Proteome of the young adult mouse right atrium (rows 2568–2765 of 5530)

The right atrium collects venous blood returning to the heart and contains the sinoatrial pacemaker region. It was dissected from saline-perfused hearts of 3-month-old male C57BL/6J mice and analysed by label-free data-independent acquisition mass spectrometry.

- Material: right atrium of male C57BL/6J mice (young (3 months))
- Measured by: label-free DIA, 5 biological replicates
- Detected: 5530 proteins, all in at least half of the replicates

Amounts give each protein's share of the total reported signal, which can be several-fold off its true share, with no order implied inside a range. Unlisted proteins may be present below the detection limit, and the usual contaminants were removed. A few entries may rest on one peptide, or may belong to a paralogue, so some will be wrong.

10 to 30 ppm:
- Abcb1a [P21447]
- Abcf2 [Q99LE6]
- Acot8 [P58137]
- Acsl4 [Q9QUJ7]
- Actr3b [Q641P0]
- Aifm2 [Q8BUE4]
- Aldh16a1 [Q571I9]
- Anp32e [P97822]
- Arfgef1 [G3X9K3]
- Arglu1 [Q3UL36]
- Arhgef2 [Q60875]
- Armc1 [Q9D7A8]
- Atf1/Creb1 [P81269]
- Atg16l1 [Q8C0J2]
- Atl3 [Q91YH5]
- Atp1b2 [P14231]
- Atxn2l [Q7TQH0]
- Bag5 [Q8CI32]
- Bicd2 [Q921C5]
- Bri3bp [Q8BXV2]
- Cacna1c [Q01815]
- Cad [B2RQC6]
- Capn8 [Q91VA3]
- Carm1 [Q9WVG6]
- Cd163 [Q2VLH6]
- Cd44 [P15379]
- Cd81 [P35762]
- Celf1 [P28659]
- Cert1 [Q9EQG9]
- Cnp [P16330]
- Cog5 [Q8C0L8]
- Corin [Q9Z319]
- Cpped1 [Q8BFS6]
- Cryzl2 [Q3UNZ8]
- Csnk1d [Q9DC28]
- Ctnnbl1 [Q9CWL8]
- Cybc1 [Q3TYS2]
- Cyp20a1 [Q8BKE6]
- Cystm1 [Q8K353]
- Dcaf11 [Q91VU6]
- Dcps [Q9DAR7]
- Ddx21 [Q9JIK5]
- Dhrs7b [Q99J47]
- Dnajc10 [Q9DC23]
- Dpm3 [Q9D1Q4]
- Dync1i2 [O88487]
- Ears2 [Q9CXJ1]
- Efemp2 [Q9WVJ9]
- Efr3a [Q8BG67]
- Elmod2 [Q8BGF6]
- Elob [P62869]
- Elp3 [Q9CZX0]
- Ensa [P60840]
- Epn2 [Q8CHU3]
- Ewsr1 [Q61545]
- Exoc2 [Q9D4H1]
- Exoc5 [Q3TPX4]
- Fam234a [Q8C0Z1]
- Fbln2 [P37889]
- Fdps [Q920E5]
- Fhl3 [Q9R059]
- Filip1 [Q9CS72]
- Fnbp1 [Q80TY0]
- Fry [E9Q8I9]
- Fxr1 [Q61584]
- Gadd45gip1 [Q9CR59]
- Gbp6 [A0A0G2JDV3]
- Gde1 [Q9JL56]
- Gnl1 [P36916]
- Gnpat [P98192]
- Gns [Q8BFR4]
- Gsta2/Gsta1 [P10648]
- Hacd3 [Q8K2C9]
- Hdac6 [Q9Z2V5]
- Hexa [P29416]
- Hint3 [Q9CPS6]
- Hip1 [Q8VD75]
- Homer2 [Q9QWW1]
- Hs1bp3 [Q3TC93]
- Hsd17b7 [O88736]
- Ik [Q9Z1M8]
- Ilvbl [Q8BU33]
- Iqsec1 [Q8R0S2]
- Itga2b [Q9QUM0]
- Itgb5 [O70309]
- Itih5 [Q8BJD1]
- Itpr1 [P11881]
- Khsrp [Q3U0V1]
- Kif1b [Q60575]
- Kif2a [P28740]
- Larp1 [Q6ZQ58]
- Lgals3 [P16110]
- Lrba [Q9ESE1]
- Man2c1 [Q91W89]
- Matn2 [O08746]
- Mlf2 [Q99KX1]
- Mrpl27 [Q99N92]
- Mrpl32 [Q9DCI9]
- Mrpl46 [Q9EQI8]
- Mrpl48 [Q8JZS9]
- Mrps14 [Q9CR88]
- Mrps35 [Q8BJZ4]
- Mta2 [Q9R190]
- Mtg1 [Q8R2R6]
- Mtif2 [Q91YJ5]
- Myl6b [Q8CI43]
- Myo1b [P46735]
- Naa10 [Q9QY36]
- Nfia [Q02780]
- Nit1 [Q8VDK1]
- Nolc1 [E9Q5C9]
- Nr3c1 [P06537]
- Nrf1 [Q9WU00]
- Nsun4 [Q9CZ57]
- Nup85 [Q8R480]
- Nup88 [Q8CEC0]
- Pcbd2 [Q9CZL5]
- Pde3a [Q9Z0X4]
- Pdpk1 [Q9Z2A0]
- Pex16 [Q91XC9]
- Pik3c3 [Q6PF93]
- Plcb3 [P51432]
- Pld3 [O35405]
- Plekhf1 [Q3TB82]
- Pnkp [Q9JLV6]
- Polg2 [Q9QZM2]
- Popdc3 [Q9ES81]
- Ppfibp1 [Q8C8U0]
- Ppp1r14a [Q91VC7]
- Ppp2r5e [Q61151]
- Ppt1 [O88531]
- Prkce [P16054]
- Prkcsh [O08795]
- Prps2 [Q9CS42]
- Psma5 [Q9Z2U1]
- Psme4 [Q5SSW2]
- Psph [Q99LS3]
- Ptbp3 [Q8BHD7]
- Ptk2 [P34152]
- Rabgap1 [A2AWA9]
- Rae1 [Q8C570]
- Rangap1 [P46061]
- Rbm3 [O89086]
- Rer1 [Q9CQU3]
- Rigi [Q6Q899]
- Rnmt [Q9D0L8]
- Rpl19 [P84099]
- Rps7 [P62082]
- Rpusd4 [Q9CWX4]
- Rrm2b [Q6PEE3]
- Rufy3 [Q9D394]
- Scarb2 [O35114]
- Scfd2 [Q8BTY8]
- Scn5a [Q9JJV9]
- Sec16a [E9QAT4]
- Septin4 [P28661]
- Serpina3n [Q91WP6]
- Sirt3 [Q8R104]
- Sirt4 [Q8R216]
- Slc22a3 [Q9WTW5]
- Slc2a1 [P17809]
- Slc44a1 [Q6X893]
- Slco3a1 [Q8R3L5]
- Smarca2 [Q6DIC0]
- Smpx [Q9DC77]
- Smyd2 [Q8R5A0]
- Smyd5 [Q3TYX3]
- Snx4 [Q91YJ2]
- Spcs2 [Q9CYN2]
- Srsf10 [Q9R0U0]
- Srsf6 [Q3TWW8]
- Stat6 [P52633]
- Swap70 [Q6A028]
- Syt1 [P46096]
- Tbc1d9b [Q5SVR0]
- Tefm [Q5SSK3]
- Thsd4 [Q3UTY6]
- Tkfc [Q8VC30]
- Tmem163 [Q8C996]
- Tmem63b [Q3TWI9]
- Top1 [Q04750]
- Tubb6 [Q922F4]
- Uba3 [Q8C878]
- Uba6 [Q8C7R4]
- Uchl5 [Q9WUP7]
- Usp19 [Q3UJD6]
- Vamp3 [P63024]
- Vamp7 [P70280]
- Wars2 [Q9CYK1]
- Wasf2 [Q8BH43]
- Wdr13 [Q91V09]
- Wfs1 [P56695]
- Wipi1 [Q8R3E3]
- Xpo5 [Q924C1]
- Xrn1 [P97789]
- Xrn2 [Q9DBR1]
- Yipf4 [Q8C407]
- Zmpste24 [Q80W54]